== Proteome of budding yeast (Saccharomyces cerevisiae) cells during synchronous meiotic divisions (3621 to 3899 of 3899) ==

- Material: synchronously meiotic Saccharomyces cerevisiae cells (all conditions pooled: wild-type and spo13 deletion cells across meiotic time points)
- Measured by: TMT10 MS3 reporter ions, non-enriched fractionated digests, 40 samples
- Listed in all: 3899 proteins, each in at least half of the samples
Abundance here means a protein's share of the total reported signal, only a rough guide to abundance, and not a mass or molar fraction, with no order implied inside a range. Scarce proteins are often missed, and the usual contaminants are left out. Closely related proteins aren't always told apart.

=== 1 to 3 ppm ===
- AAC3
- AIM14
- ALG3
- ALG8
- APC9
- APN2
- ATG22
- AUS1
- AVT4
- BCD1
- BET5
- BNI5
- BUD27
- BUD4
- BUD7
- CBP1
- CCE1
- CCM1
- CGR1
- CHS1
- CIN1
- CLF1
- COG1
- CPR4
- CRS5
- CTK2
- CUL3
- CWC22
- DAS1
- DBP7
- DCD1
- DFM1
- DIA2
- DML1
- DNF3
- DOA4
- DPH1
- EAF5
- EBS1
- ECM5
- ECM9
- ERC1
- ESA1
- ESC2
- ETP1
- EXP1
- FRE8
- GAL1
- GAT1
- GCG1
- GEA1
- GLD1
- GLE1
- GMH1
- GPI14
- GRX6
- GRX7
- GTR1
- GYP1
- HCA4
- HCS1
- HEL2
- HSH49
- HTD2
- HUA2
- INP52
- IRA1
- IRE1
- ITR2
- JJJ1
- KEX2
- LAA1
- LAM1
- LCB3
- LEU3
- LIN1
- LSM3
- LST4
- MAG2
- MAK16
- MDM10
- MED7
- MED8
- MET14
- MET4
- MET8
- MIG1
- MNT3
- MON1
- MPC2
- MPH3
- MRM2
- MRS1
- MRX5
- MSB1
- MSH1
- MSS18
- MTQ2
- MYO1
- NBL1
- NDJ1
- NEM1
- NGK1
- NNF1
- NPP1
- NPP2
- NSE1
- NSI1
- NUD1
- OCA2
- OCA4
- OCA6
- OXR1
- PAH1
- PDR1
- PEX22
- PHO87
- PIG1
- PML1
- PNT1
- POC4
- POP3
- POP4
- POP6
- POP8
- PPS1
- PRM5
- PRP24
- PRP38
- PRP42
- PRP9
- PSK1
- PTR3
- RAD18
- RAX2
- RCN1
- RDH54
- REC107
- REI1
- RIB7
- RMI1
- ROD1
- RSA1
- RTT107
- RTT109
- RXT3
- SAC7
- SCY1
- SEN34
- SEN54
- SIP3
- SIP4
- SKN7
- SKT5
- SLN1
- SLP1
- SMD1
- SND1
- SNF11
- SNG1
- SNT1
- SPC72
- SPL2
- SPO20
- SPO71
- SPT23
- SPT3
- SSL2
- SSN2
- SUT1
- TAH11
- TAH18
- THI3
- THP3
- TLG1
- TRS120
- TRS31
- UBP13
- UBR1
- UFE1
- UNG1
- UTR1
- VAB2
- VCX1
- VFA1
- VMA22
- VPS15
- VPS28
- VPS38
- YBR197C
- YDR042C
- YDR541C
- YGL039W
- YHR131C
- YIA6
- YIH1
- YIL002W-A
- YIL161W
- YIP5
- YJL043W
- YJR098C
- YKL162C
- YLR271W
- YMR102C
- YMR265C
- YNG1
- YNL108C
- YNR048W
- YOL131W
- YPC1
- YPR114W
- YPT35

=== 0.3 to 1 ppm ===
- AFR1
- AGP2
- ATG12
- AVO2
- BIT61
- BNA7
- CAD1
- CLB5
- CNL1
- CWC27
- DAL7
- DAL81
- FLC3
- FRE6
- GSH1
- HNT3
- HRD1
- INO4
- KAP122
- KEL2
- KTR7
- MCM1
- MEI5
- MET30
- MKK1
- MMS21
- MRC1
- MTL1
- NGL2
- NOP19
- PDP3
- PDR10
- PEX10
- PEX4
- PEX8
- RAD28
- RAD4
- RAD54
- RCM1
- RDS2
- RKM2
- RRG7
- RRN9
- RTP1
- SAC3
- SHQ1
- SMP3
- SNA3
- SNU66
- SSK1
- SUV3
- TGL2
- TRS85
- URB1
- VLD1
- WSC3
- YBR242W
- YGL114W
- YLR031W
- YOL036W
- YPL071C
- YPL191C

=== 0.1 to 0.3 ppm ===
- ASF2
- CDC123
- PRP22
- SAW1
- WAR1